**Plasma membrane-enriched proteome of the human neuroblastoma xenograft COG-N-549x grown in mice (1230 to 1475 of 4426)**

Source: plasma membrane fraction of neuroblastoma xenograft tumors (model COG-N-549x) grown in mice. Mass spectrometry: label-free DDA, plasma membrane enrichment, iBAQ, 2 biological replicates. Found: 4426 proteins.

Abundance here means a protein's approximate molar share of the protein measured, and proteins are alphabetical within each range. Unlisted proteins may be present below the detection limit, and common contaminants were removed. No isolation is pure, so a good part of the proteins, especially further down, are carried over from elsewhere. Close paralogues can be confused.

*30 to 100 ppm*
symbol,accession,protein_name
AASDHPPT,Q9NRN7,L-aminoadipate-semialdehyde dehydrogenase-phosphopantetheinyl transferase
ABCD3,P28288,ATP-binding cassette sub-family D member 3
ABCF1,Q8NE71,ATP-binding cassette sub-family F member 1
ABHD17B,Q5VST6,Alpha/beta hydrolase domain-containing protein 17B
ABI2,Q9NYB9,Abl interactor 2
ACSL3,O95573,Fatty acid CoA ligase Acsl3
ACTN1,P12814,Alpha-actinin-1
ACTR1B,P42025,Beta-centractin
ACVR2B,Q13705,Activin receptor type-2B
AFDN,P55196,Afadin
AGO2,Q9UKV8,Protein argonaute-2
AIP,O00170,AH receptor-interacting protein
AK2,P54819,"Adenylate kinase 2, mitochondrial"
AKR1A1,P14550,Aldo-keto reductase family 1 member A1
ALDH7A1,P49419,Alpha-aminoadipic semialdehyde dehydrogenase
ALK,Q9UM73,ALK tyrosine kinase receptor
ANK2,Q01484,Ankyrin-2
AP1B1,Q10567,AP-1 complex subunit beta-1
AP1G1,O43747,AP-1 complex subunit gamma-1
AP3M1,Q9Y2T2,AP-3 complex subunit mu-1
API5,Q9BZZ5,Apoptosis inhibitor 5
ARL3,P36405,ADP-ribosylation factor-like protein 3
ARPC5L,Q9BPX5,Actin-related protein 2/3 complex subunit 5-like protein
ATAD3A,Q9NVI7,ATPase family AAA domain-containing protein 3A
ATP2B3,Q16720,Plasma membrane calcium-transporting ATPase 3
ATP6AP1,Q15904,V-type proton ATPase subunit S1
ATP6V0D2,Q8N8Y2,V-type proton ATPase subunit d 2
ATP7A,Q04656,Copper-transporting ATPase 1
BAX,Q07812,Apoptosis regulator BAX
BCL2L13,Q9BXK5,Bcl-2-like protein 13
BHMT,Q93088,Betaine--homocysteine S-methyltransferase 1
BROX,Q5VW32,BRO1 domain-containing protein BROX
C1orf21,Q9H246,Uncharacterized protein C1orf21
CHMP1B,Q7LBR1,Charged multivesicular body protein 1b
CHMP2A,O43633,Charged multivesicular body protein 2a
CIAO2B,Q9Y3D0,Cytosolic iron-sulfur assembly component 2B
CIAPIN1,Q6FI81,Anamorsin
CKAP5,Q14008,Cytoskeleton-associated protein 5
CKM,P06732,Creatine kinase M-type
CKMT1A,P12532,"Creatine kinase U-type, mitochondrial"
CLDND1,Q9NY35,Claudin domain-containing protein 1
CMPK1,P30085,UMP-CMP kinase
COPG2,Q9UBF2,Coatomer subunit gamma-2
COPS5,Q92905,COP9 signalosome complex subunit 5
COPS7B,Q9H9Q2,COP9 signalosome complex subunit 7b
CORO1A,P31146,Coronin-1A
CORO7,P57737,Coronin-7
COX7C,P15954,"Cytochrome c oxidase subunit 7C, mitochondrial"
CRELD1,Q96HD1,Protein disulfide isomerase CRELD1
CRKL,P46109,Crk-like protein
CSNK1G2,P78368,Casein kinase I isoform gamma-2
CTSB,P07858,Cathepsin B
CZIB,Q9NWV4,CXXC motif containing zinc binding protein
DAZAP1,Q96EP5,DAZ-associated protein 1
DBNL,Q9UJU6,Drebrin-like protein
DCAKD,Q8WVC6,Dephospho-CoA kinase domain-containing protein
DCUN1D3,Q8IWE4,DCN1-like protein 3
DCX,O43602,Neuronal migration protein doublecortin
DDB1,Q16531,DNA damage-binding protein 1
DDRGK1,Q96HY6,DDRGK domain-containing protein 1
DDX1,Q92499,ATP-dependent RNA helicase DDX1
DERL1,Q9BUN8,Derlin-1
DIAPH1,O60610,Protein diaphanous homolog 1
DLG1,Q12959,Disks large homolog 1
DNAJB1,P25685,DnaJ homolog subfamily B member 1
DNAJC11,Q9NVH1,DnaJ homolog subfamily C member 11
DNASE1L1,P49184,Deoxyribonuclease-1-like 1
DR1,Q01658,Protein Dr1
DTD1,Q8TEA8,D-aminoacyl-tRNA deacylase 1
EEF1E1,O43324,Eukaryotic translation elongation factor 1 epsilon-1
EFTUD2,Q15029,116 kDa U5 small nuclear ribonucleoprotein component
EIF2S2,P20042,Eukaryotic translation initiation factor 2 subunit 2
EIF3C/EIF3CL,Q99613,Eukaryotic translation initiation factor 3 subunit C
EIF3E,P60228,Eukaryotic translation initiation factor 3 subunit E
EIF3G,O75821,Eukaryotic translation initiation factor 3 subunit G
EIF4E,P06730,Eukaryotic translation initiation factor 4E
EIF4G1,Q04637,Eukaryotic translation initiation factor 4 gamma 1
ELOVL5,Q9NYP7,Very long chain fatty acid elongase 5
EMC1,Q8N766,ER membrane protein complex subunit 1
EMC3,Q9P0I2,ER membrane protein complex subunit 3
ENOPH1,Q9UHY7,Enolase-phosphatase E1
EPB41L1,Q9H4G0,Band 4.1-like protein 1
EPCAM,P16422,Epithelial cell adhesion molecule
FABP3,P05413,"Fatty acid-binding protein, heart"
FADS2,O95864,Acyl-CoA 6-desaturase
FAM177A1,Q8N128,Protein FAM177A1
FDFT1,P37268,Squalene synthase
FH,P07954,"Fumarate hydratase, mitochondrial"
FLNA,P21333,Filamin-A
FMNL2,Q96PY5,Formin-like protein 2
GCN1,Q92616,Stalled ribosome sensor GCN1
GDPD1,Q8N9F7,Lysophospholipase D GDPD1
GLOD4,Q9HC38,Glyoxalase domain-containing protein 4
GLRX,P35754,Glutaredoxin-1
GLRX3,O76003,Glutaredoxin-3
GNG11,P61952,Guanine nucleotide-binding protein G(I)/G(S)/G(O) subunit gamma-11
GOT1,P17174,"Aspartate aminotransferase, cytoplasmic"
GPAT4,Q86UL3,Glycerol-3-phosphate acyltransferase 4
GRHPR,Q9UBQ7,Glyoxylate reductase/hydroxypyruvate reductase
GSK3B,P49841,Glycogen synthase kinase-3 beta
GSPT1,P15170,Eukaryotic peptide chain release factor GTP-binding subunit ERF3A
GSTM2,P28161,Glutathione S-transferase Mu 2
GTF2I,P78347,General transcription factor II-I
H1-10,Q92522,Histone H1.10
HAT1,O14929,Histone acetyltransferase type B catalytic subunit
HBB,P68871,Hemoglobin subunit beta
HIGD1A,Q9Y241,"HIG1 domain family member 1A, mitochondrial"
HNRNPAB,Q99729,Heterogeneous nuclear ribonucleoprotein A/B
HNRNPF,P52597,Heterogeneous nuclear ribonucleoprotein F
HNRNPR,O43390,Heterogeneous nuclear ribonucleoprotein R
HPCAL4,Q9UM19,Hippocalcin-like protein 4
HSPA4L,O95757,Heat shock 70 kDa protein 4L
HSPA9,P38646,"Stress-70 protein, mitochondrial"
HSPBP1,Q9NZL4,Hsp70-binding protein 1
HUWE1,Q7Z6Z7,E3 ubiquitin-protein ligase HUWE1
ICAM2,P13598,Intercellular adhesion molecule 2
IMPDH2,P12268,Inosine-5'-monophosphate dehydrogenase 2
IPO4,Q8TEX9,Importin-4
ITFG1,Q8TB96,T-cell immunomodulatory protein
KDM1A,O60341,Lysine-specific histone demethylase 1A
KRTCAP2,Q8N6L1,Dolichyl-diphosphooligosaccharide--protein glycosyltransferase subunit KCP2
LBR,Q14739,Delta(14)-sterol reductase LBR
LDAH,Q9H6V9,Lipid droplet-associated hydrolase
LETM1,O95202,Mitochondrial proton/calcium exchanger protein
LIMS1,P48059,LIM and senescent cell antigen-like-containing domain protein 1
LRP1,Q07954,Prolow-density lipoprotein receptor-related protein 1
LRRC4B,Q9NT99,Leucine-rich repeat-containing protein 4B
LSM7,Q9UK45,U6 snRNA-associated Sm-like protein LSm7
LYPLA1,O75608,Acyl-protein thioesterase 1
MATR3,P43243,Matrin-3
MCTS1,Q9ULC4,Malignant T-cell-amplified sequence 1
MDK,P21741,Midkine
MGST2,Q99735,Microsomal glutathione S-transferase 2
MMGT1,Q8N4V1,ER membrane protein complex subunit 5
MPZL1,O95297,Myelin protein zero-like protein 1
MSMO1,Q15800,Methylsterol monooxygenase 1
MTHFD1,P11586,"C-1-tetrahydrofolate synthase, cytoplasmic"
MXRA8,Q9BRK3,Matrix remodeling-associated protein 8
NAMPT,P43490,Nicotinamide phosphoribosyltransferase
NCALD,P61601,Neurocalcin-delta
NCLN,Q969V3,BOS complex subunit NCLN
NDUFA10,O95299,"NADH dehydrogenase [ubiquinone] 1 alpha subcomplex subunit 10, mitochondrial"
NDUFA12,Q9UI09,NADH dehydrogenase [ubiquinone] 1 alpha subcomplex subunit 12
NDUFA4,O00483,Cytochrome c oxidase subunit NDUFA4
NDUFA6,P56556,NADH dehydrogenase [ubiquinone] 1 alpha subcomplex subunit 6
NDUFB8,O95169,"NADH dehydrogenase [ubiquinone] 1 beta subcomplex subunit 8, mitochondrial"
NDUFB9,Q9Y6M9,NADH dehydrogenase [ubiquinone] 1 beta subcomplex subunit 9
NDUFS5,O43920,NADH dehydrogenase [ubiquinone] iron-sulfur protein 5
NDUFS8,O00217,"NADH dehydrogenase [ubiquinone] iron-sulfur protein 8, mitochondrial"
NDUFV2,P19404,"NADH dehydrogenase [ubiquinone] flavoprotein 2, mitochondrial"
NES,P48681,Nestin
NLGN4X,Q8N0W4,"Neuroligin-4, X-linked"
NOMO2/NOMO3,Q5JPE7,BOS complex subunit NOMO2
NRAS,P01111,GTPase NRas
NUBP2,Q9Y5Y2,Cytosolic Fe-S cluster assembly factor NUBP2
NUMA1,Q14980,Nuclear mitotic apparatus protein 1
NUP62,P37198,Nuclear pore glycoprotein p62
OCIAD1,Q9NX40,OCIA domain-containing protein 1
ORMDL3,Q8N138,ORM1-like protein 3
PCYOX1L,Q8NBM8,Prenylcysteine oxidase 1-like
PDLIM3,Q53GG5,PDZ and LIM domain protein 3
PFDN1,O60925,Prefoldin subunit 1
PIGK,Q92643,GPI-anchor transamidase
PIGS,Q96S52,GPI-anchor transamidase component PIGS
PIGT,Q969N2,GPI-anchor transamidase component PIGT
PIP4P2,Q8N4L2,"Type 2 phosphatidylinositol 4,5-bisphosphate 4-phosphatase"
POLR2H,P52434,"DNA-directed RNA polymerases I, II, and III subunit RPABC3"
PPP1CC,P36873,Serine/threonine-protein phosphatase PP1-gamma catalytic subunit
PPT1,P50897,Palmitoyl-protein thioesterase 1
PRKAA1,Q13131,5'-AMP-activated protein kinase catalytic subunit alpha-1
PSAT1,Q9Y617,Phosphoserine aminotransferase
PSMD10,O75832,26S proteasome non-ATPase regulatory subunit 10
PTTG1IP,P53801,Pituitary tumor-transforming gene 1 protein-interacting protein
RAB12,Q6IQ22,Ras-related protein Rab-12
RAB8B,Q92930,Ras-related protein Rab-8B
RAP1GDS1,P52306,Rap1 GTPase-GDP dissociation stimulator 1
RB1CC1,Q8TDY2,RB1-inducible coiled-coil protein 1
RBM39,Q14498,RNA-binding protein 39
RHBDD2,Q6NTF9,Rhomboid domain-containing protein 2
RHOC,P08134,Rho-related GTP-binding protein RhoC
RPL22L1,Q6P5R6,Ribosomal protein eL22-like
RSU1,Q15404,Ras suppressor protein 1
SCAMP4,Q969E2,Secretory carrier-associated membrane protein 4
SCARB1,Q8WTV0,Scavenger receptor class B member 1
SEC23A,Q15436,Protein transport protein Sec23A
SEC63,Q9UGP8,Translocation protein SEC63 homolog
SEL1L,Q9UBV2,Protein sel-1 homolog 1
SELENOI,Q9C0D9,Ethanolaminephosphotransferase 1
SEPTIN5,Q99719,Septin-5
SH3BGRL,O75368,Adapter SH3BGRL
SH3GL1,Q99961,Endophilin-A2
SH3GLB2,Q9NR46,Endophilin-B2
SLC25A1,P53007,"Tricarboxylate transport protein, mitochondrial"
SLC25A12,O75746,"Electrogenic aspartate/glutamate antiporter SLC25A12, mitochondrial"
SLC25A24,Q6NUK1,Mitochondrial adenyl nucleotide antiporter SLC25A24
SLC30A7,Q8NEW0,Zinc transporter 7
SLC35F6,Q8N357,Solute carrier family 35 member F6
SNRPD2,P62316,Small nuclear ribonucleoprotein Sm D2
SNX1,Q13596,Sorting nexin-1
SPRYD7,Q5W111,SPRY domain-containing protein 7
SPTLC1,O15269,Serine palmitoyltransferase 1
SRM,P19623,Spermidine synthase
SRP19,P09132,Signal recognition particle 19 kDa protein
SRSF2/SRSF8,Q01130,Serine/arginine-rich splicing factor 2
SRSF3,P84103,Serine/arginine-rich splicing factor 3
SRSF9,Q13242,Serine/arginine-rich splicing factor 9
STAM,Q92783,Signal transducing adapter molecule 1
STT3B,Q8TCJ2,Dolichyl-diphosphooligosaccharide--protein glycosyltransferase subunit STT3B
SYNGR3,O43761,Synaptogyrin-3
SYT11,Q9BT88,Synaptotagmin-11
TALDO1,P37837,Transaldolase
TARDBP,Q13148,TAR DNA-binding protein 43
TIMM8A,O60220,Mitochondrial import inner membrane translocase subunit Tim8 A
TIMM9,Q9Y5J7,Mitochondrial import inner membrane translocase subunit Tim9
TMED5,Q9Y3A6,Transmembrane emp24 domain-containing protein 5
TMEM165,Q9HC07,Putative divalent cation/proton antiporter TMEM165
TMEM97,Q5BJF2,Sigma intracellular receptor 2
TMPO,P42166,"Lamina-associated polypeptide 2, isoform alpha"
TMT1A,Q9H8H3,Thiol S-methyltransferase TMT1A
TMUB1,Q9BVT8,Transmembrane and ubiquitin-like domain-containing protein 1
TMX4,Q9H1E5,Thioredoxin-related transmembrane protein 4
TNPO1,Q92973,Transportin-1
TNPO2,O14787,Transportin-2
TOR1AIP2,Q8NFQ8,Torsin-1A-interacting protein 2
TPP2,P29144,Tripeptidyl-peptidase 2
TRAP1,Q12931,"Heat shock protein 75 kDa, mitochondrial"
TSPAN15,O95858,Tetraspanin-15
TSPAN9,O75954,Tetraspanin-9
TUBG1/TUBG2,P23258,Tubulin gamma-1 chain
TXNDC9,O14530,Thioredoxin domain-containing protein 9
U2AF2,P26368,Splicing factor U2AF 65 kDa subunit
UBA5,Q9GZZ9,Ubiquitin-like modifier-activating enzyme 5
UBE2O,Q9C0C9,(E3-independent) E2 ubiquitin-conjugating enzyme
UBXN4,Q92575,UBX domain-containing protein 4
UNC5C,O95185,Netrin receptor UNC5C
USO1,O60763,General vesicular transport factor p115
VAMP4,O75379,Vesicle-associated membrane protein 4
VAMP8,Q9BV40,Vesicle-associated membrane protein 8
VARS1,P26640,Valine--tRNA ligase
VPS25,Q9BRG1,Vacuolar protein-sorting-associated protein 25
WDR77,Q9BQA1,Methylosome protein WDR77
XIRP2,A4UGR9,Xin actin-binding repeat-containing protein 2
XPNPEP1,Q9NQW7,Xaa-Pro aminopeptidase 1
XPO5,Q9HAV4,Exportin-5
YARS1,P54577,"Tyrosine--tRNA ligase, cytoplasmic"
YIPF3,Q9GZM5,Protein YIPF3